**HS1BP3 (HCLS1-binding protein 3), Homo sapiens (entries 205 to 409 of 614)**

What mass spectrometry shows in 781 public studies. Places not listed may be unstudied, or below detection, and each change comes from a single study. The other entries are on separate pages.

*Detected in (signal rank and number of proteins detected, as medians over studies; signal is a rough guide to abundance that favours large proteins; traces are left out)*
  HFF-1 cells (Homo sapiens with Monkeypox virus) [#1900 of 3000 (1 study)]
  HUVEC [#2700 of 6500 (5 studies, 2100 to 2900)]
  neutrophils [#1900 of 3200 (3 studies, 1400 to 1900)]
  AC16 cells (Homo sapiens with Severe acute respiratory syndrome coronavirus 2) [#2200 of 4400 (1 study)]
  T47D cells [#2600 of 5700 (4 studies, 2200 to 3800)]
  medulloblastoma [#3000 of 7700 (2 studies, 2600 to 3400)]
  colorectal adenoma [#2400 of 5200 (2 studies, 2300 to 2600)]
  MCF-7 cells [#2800 of 6700 (16 studies, middle half 2500 to 3300)]
  TT cells [#3100 of 8100 (1 study)]
  SK-N-BE(2) cells [#2800 of 6600 (2 studies, 1900 to 3600)]
  MCF10A cells [#2900 of 7400 (3 studies, 2900 to 3400)]
  anterior lens capsule [#2500 of 5500 (1 study)]
  bronchial epithelial cells (Homo sapiens with Severe acute respiratory syndrome coronavirus 2) [#2500 of 5400 (1 study)]
  glioblastoma tumor [#1900 of 3100 (1 study)]
  neural progenitor cells [#2900 of 7300 (3 studies, 2800 to 4200)]
  THP-1 macrophages [#2500 of 5500 (6 studies, 2300 to 2900)]
  CHLA-266 cells [#1800 of 2700 (1 study)]
  dermal microvascular endothelial cells [#2800 of 6700 (2 studies, 2100 to 3500)]
  meninges [#1900 of 3100 (1 study)]
  esophagus [#2600 of 5800 (3 studies, 2300 to 3300)]
  ovarian carcinoma [#2300 of 4400 (1 study)]
  dental pulp stem cells [#2300 of 4400 (1 study)]
  mobilized peripheral blood CD34+ cells [#3100 of 8300 (1 study)]
  HMy2.C1R cells [#3000 of 7700 (1 study)]
  hepatocyte spheroids [#2000 of 3400 (2 studies, 1700 to 2400)]
  trophoblast stem cells [#2500 of 5200 (2 studies)]
  A549-ACE2 cells (Homo sapiens with Severe acute respiratory syndrome coronavirus 2) [#2600 of 5700 (3 studies, 1200 to 2800)]
  HAP1 cells [#3000 of 7100 (8 studies, middle half 2900 to 3500)]
  AC16 cells [#2800 of 6500 (2 studies, 2000 to 3700)]
  exocrine pancreas parenchyma [#2700 of 5900 (1 study)]
  colon mucosa [#2300 of 4200 (3 studies, 2000 to 2800)]
  HFFF2 cells [#2900 of 6700 (1 study)]
  low-grade serous ovarian carcinoma cell lines [#2600 of 5500 (1 study)]
  mesenchymal stem cells [#3100 of 7500 (1 study)]
  breast [#3000 of 7300 (1 study)]
  skin fibroblasts [#2400 of 4400 (7 studies, 1100 to 2900)]
  Panc-1 cells [#2900 of 6600 (5 studies, 2000 to 3300)]
  neurons [#2700 of 5800 (1 study)]
  SK-OV-3 cells [#2500 of 4800 (3 studies, 2400 to 3000)]
  OPM-2 cells [#3200 of 8100 (1 study)]
  induced hepatocytes [#2700 of 5900 (1 study)]
  T cells [#2300 of 4200 (2 studies, 2000 to 2600)]
  ovarian tumor [#3100 of 7300 (3 studies, 2400 to 3300)]
  D283 Med cells [#3500 of 9600 (1 study)]
  AsPC-1 cells [#3000 of 6700 (1 study)]
  HEK293T cells [#2800 of 6200 (29 studies, middle half 2300 to 3400)]
  WM239A cells [#3100 of 7200 (1 study)]
  HCC1937 cells [#2300 of 4100 (1 study)]
  hepatocytes [#2400 of 4500 (3 studies, 1600 to 3400)]
  skin tumor [#2900 of 6500 (1 study)]
  blastocyst [#2800 of 5800 (1 study)]
  HFFF2 cells (Homo sapiens with Human betaherpesvirus 5) [#3000 of 6800 (1 study)]
  A2780 cells [#3100 of 7300 (3 studies, 2800 to 3100)]
  GAMG cells [#3000 of 7000 (2 studies, 2800 to 3300)]
  DU145 cells [#2900 of 6200 (2 studies, 2200 to 3500)]
  differentiated neurons [#2100 of 3200 (1 study)]
  HEK293 cells [#3100 of 7000 (31 studies, middle half 2500 to 3800)]
  CD34+ hematopoietic stem/progenitor cells [#3100 of 7000 (1 study)]
  cancer-associated fibroblasts [#3000 of 6700 (2 studies, 2200 to 3800)]
  high-grade glioma [#2200 of 3500 (2 studies, 1400 to 2900)]
  brown adipocytes [#2000 of 3100 (1 study)]
  hESC-derived organoids [#3100 of 7200 (1 study)]
  colorectal tumor [#2600 of 5100 (4 studies, 2100 to 3100)]
  organotypic epidermis [#3000 of 6700 (1 study)]
  foreskin fibroblasts [#2000 of 3000 (3 studies, 680 to 2800)]
  dermal lymphatic endothelial cells [#2500 of 4600 (1 study)]
  prostate cancer cells [#3700 of 9600 (1 study)]
  bone marrow mesenchymal stem cells [#3100 of 7100 (1 study)]
  22Rv1 cells [#2900 of 6000 (5 studies, 1700 to 3300)]
  A549-ACE2 cells [#2800 of 5700 (3 studies, 1200 to 2900)]
  brain [#2800 of 5700 (2 studies, 2400 to 3200)]
  SK-MEL-147 cells [#3300 of 8000 (1 study)]
  valve interstitial cells [#3300 of 7600 (1 study)]
  MRC-5 cells [#2900 of 5900 (1 study)]
  KGN cells [#2400 of 4100 (3 studies, 1400 to 2600)]
  Huh7 xenograft tumor (Homo sapiens with Mus musculus) [#2500 of 4400 (1 study)]
  AML cells [#2900 of 5700 (3 studies, 2500 to 4000)]
  SUM159PT cells [#2900 of 6000 (4 studies, 2200 to 3100)]
  pluripotent stem cells [#2800 of 5600 (1 study)]
  low-density neutrophils [#2100 of 3100 (1 study)]
  iPSC-derived cardiomyocytes [#3600 of 8800 (2 studies, 2600 to 4500)]
  jejunal enterocytes [#3000 of 6200 (1 study)]
  induced neurons [#3300 of 7600 (3 studies, 3200 to 4000)]
  GSC456 glioblastoma stem cells [#3200 of 7000 (1 study)]
  intestinal epithelial cell monolayers [#2800 of 5500 (1 study)]
  iPSC-derived midbrain dopaminergic neurons [#3200 of 6800 (2 studies, 2900 to 3400)]
  MDA-MB-468 cells [#3600 of 8800 (2 studies, 3500 to 3700)]
  K562 cells [#3300 of 7500 (10 studies, middle half 2500 to 3900)]
  A431/CCKBR cells [#2300 of 3500 (1 study)]
  LPS141 cells [#3100 of 6600 (1 study)]
  LNCaP cells [#3100 of 6300 (5 studies, 1400 to 4100)]
  left ventricle [#3000 of 6100 (2 studies, 2600 to 3400)]
  Panc 10.05 cells [#2900 of 5500 (1 study)]
  differentiated neural progenitor cells [#3000 of 5900 (1 study)]
  Hep3B2.1-7 cells [#3100 of 6600 (1 study)]
  HT-29 cells [#3700 of 9100 (3 studies, 2800 to 4500)]
  keratinocytes [#2500 of 4000 (5 studies, 2000 to 2800)]
  intestinal organoid monolayers (Homo sapiens with microbial community) [#3100 of 6300 (1 study)]
  PC-3 cells [#3200 of 6600 (8 studies, middle half 2500 to 3700)]
  skeletal muscle fibers [#2200 of 3200 (1 study)]
  IMR-90 cells [#3400 of 7500 (1 study)]
  KMS-34 cells [#2700 of 4700 (1 study)]
  HFFF-TERT fibroblasts [#3200 of 6900 (2 studies, 3200 to 3300)]
  SW1463 cells [#3600 of 8600 (1 study)]
  MDA-MB-231 cells [#3100 of 6300 (14 studies, middle half 2900 to 3600)]
  trophectoderm-like cells [#3700 of 8600 (1 study)]
  KM12L4a cells [#3000 of 5600 (1 study)]
  THP-1 cells [#2800 of 5200 (8 studies, middle half 2500 to 3400)]
  Caco-2 cells [#2800 of 4900 (4 studies, 2100 to 3600)]
  HMEC-1 cells [#2300 of 3300 (1 study)]
  glioblastoma cells [#3400 of 7200 (3 studies, 2600 to 3800)]
  MV4-11 cells [#3300 of 7000 (4 studies, 1700 to 5000)]
  cardiac microtissue [#2300 of 3300 (1 study)]
  A549 cells (Homo sapiens with Influenza B virus) [#2900 of 5300 (1 study)]
  HFF-1 cells [#2900 of 5400 (3 studies, 1700 to 3700)]
  SH-SY5Y cells [#3600 of 8000 (10 studies, middle half 3000 to 4300)]
  pancreatic duct-like organoids [#2800 of 5000 (2 studies, 2400 to 3200)]
  skeletal muscle myotubes [#2400 of 3600 (1 study)]
  KYSE-270 cells [#3700 of 8300 (1 study)]
  liver sinusoidal endothelial cells [#3300 of 6800 (1 study)]
  white matter [#3400 of 6900 (1 study)]
  giant cell tumor of bone cells [#3400 of 7000 (1 study)]
  SK-BR-3 cells [#3100 of 5700 (2 studies, 2300 to 3800)]
  EGI-1 cells [#3100 of 5800 (1 study)]
  NCI-H2030 cells [#3100 of 5600 (2 studies, 2900 to 3200)]
  C3A cells [#2400 of 3400 (1 study)]
  DLD-1 cells [#3600 of 7800 (4 studies, 3000 to 4500)]
  JJN-3 cells [#3800 of 8400 (1 study)]
  NCI-H1975 cells [#3600 of 7900 (1 study)]
  MRC-5 cells (Homo sapiens with Simian adenovirus Y25 with Severe acute respiratory syndrome coronavirus 2) [#3200 of 5900 (1 study)]
  CA1 region of hippocampus [#3000 of 5300 (1 study)]
  telencephalic organoids [#3200 of 5900 (1 study)]
  ML-2 cells [#3100 of 5800 (1 study)]
  MM6 cells [#3200 of 5900 (1 study)]
  tumor [#3300 of 6200 (1 study)]
  SK-MEL-2 cells [#3400 of 6600 (1 study)]
  DAOY cells [#3500 of 7000 (1 study)]
  HT-1080 cells [#3800 of 8200 (3 studies, 2900 to 4300)]
  CaOV3 cells [#3000 of 5000 (1 study)]
  HFFF-TERT fibroblasts (Homo sapiens with Vaccinia virus) [#3500 of 6900 (2 studies, 3400 to 3500)]
  synovial membrane [#3500 of 7000 (1 study)]
  peripheral blood leukemia cells [#3100 of 5600 (1 study)]
  KM12 cells [#2700 of 4300 (1 study)]
  NALM-6 cells [#3800 of 8100 (1 study)]
  KG-1 cells [#3300 of 6000 (1 study)]
  osteosarcoma cells [#3500 of 7100 (1 study)]
  nasal mucosa [#2700 of 4000 (1 study)]
  Flp-In 293 cells [#3700 of 7700 (1 study)]
  Mono-Mac-6 cells [#3300 of 6000 (1 study)]
  luminal progenitor cells [#3200 of 5800 (1 study)]
  iPSC-derived neurons [#3800 of 8100 (3 studies, 2200 to 4100)]
  KURAMOCHI cells [#3000 of 5100 (1 study)]
  PSN1 cells [#4000 of 8900 (1 study)]
  N/TERT keratinocytes [#2900 of 4700 (1 study)]
  LX-2 cells [#3600 of 7300 (2 studies, 3500 to 3800)]
  T24 cells [#3700 of 7700 (2 studies, 3000 to 4500)]
  mammary xenograft tumor (Homo sapiens with Mus musculus) [#3800 of 8100 (1 study)]
  transplanted colon organoids [#3500 of 6700 (1 study)]
  LM2 cells [#3600 of 7100 (1 study)]
  fibroblasts (Homo sapiens with Murine respirovirus) [#3700 of 7300 (1 study)]
  OV81.2 cells [#3600 of 7200 (1 study)]
  OVSAHO cells [#3000 of 5000 (1 study)]
  temporal cortex [#3000 of 4800 (2 studies, 2700 to 3300)]
  HLE-B3 cells [#2900 of 4600 (1 study)]
  myotubes [#3000 of 4800 (1 study)]
  Kasumi-1 cells [#2900 of 4500 (1 study)]
  BJ-5ta cells [#3500 of 6400 (1 study)]
  VCaP cells [#3400 of 6300 (2 studies, 3200 to 3600)]
  kidney tubular epithelial cells [#4200 of 9200 (1 study)]
  pleura [#3200 of 5500 (1 study)]
  hippocampus [#2800 of 4200 (3 studies, 2200 to 3000)]
  SK-MEL-239 cells [#3000 of 4700 (1 study)]
  hippocampal graft (Homo sapiens with Mus musculus) [#3800 of 7600 (1 study)]
  pancreatic stellate cells [#2800 of 4200 (1 study)]
  myocardium [#3400 of 6000 (1 study)]
  soleus muscle [#3300 of 5800 (1 study)]
  skin-derived mast cells [#2800 of 4100 (1 study)]
  RKO cells [#3800 of 7300 (2 studies, 3600 to 4000)]
  SKM-1 cells [#3400 of 6000 (1 study)]
  Jurkat cells [#3800 of 7500 (5 studies, 2400 to 4400)]
  LP-1 cells [#4000 of 8100 (1 study)]
  Huh7 cells (Homo sapiens with SARS coronavirus) [#3600 of 6500 (1 study)]
  MIA PaCa-2 cells [#3500 of 6100 (8 studies, middle half 2400 to 4000)]
  fibroblasts [#3800 of 7000 (4 studies, 3000 to 5000)]
  germinal vesicle oocytes [#3500 of 6000 (1 study)]
  cortical organoids [#3100 of 4800 (1 study)]
  pericytes (Homo sapiens with Severe acute respiratory syndrome coronavirus 2) [#3600 of 6500 (1 study)]
  cancer cell lines [#3700 of 6600 (1 study)]
  HCT116 cells [#3700 of 6700 (18 studies, middle half 3200 to 4200)]
  Huh7 cells [#3900 of 7700 (6 studies, 2900 to 4400)]
  kidney organoids [#2900 of 4200 (1 study)]
  HMC3 cells [#4100 of 8100 (2 studies, 2900 to 5200)]
  BE(2)-C cells [#3900 of 7400 (1 study)]
  pericytes (Homo sapiens with Human immunodeficiency virus 1 with Severe acute respiratory syndrome coronavirus 2) [#3700 of 6500 (1 study)]
  iPSC-derived astrocytes [#3800 of 6900 (3 studies, 2700 to 4500)]
  jejunal enteroids [#3800 of 6700 (1 study)]
  primary hepatocytes [#3400 of 5400 (2 studies, 3000 to 3800)]
  NCI-H1568 cells [#3900 of 7200 (1 study)]
  memory T cells [#3500 of 5500 (1 study)]
  lymphoma cell lines [#4400 of 9100 (1 study)]
  TEX cells [#3800 of 6800 (1 study)]
  gastric cancer cell lines [#4000 of 7500 (1 study)]
  embryonic stem cells [#4200 of 8100 (4 studies, 2100 to 5100)]
  U251 cells [#3800 of 6600 (2 studies, 2400 to 5200)]
  iPSC-derived dopaminergic neurons [#4400 of 8800 (1 study)]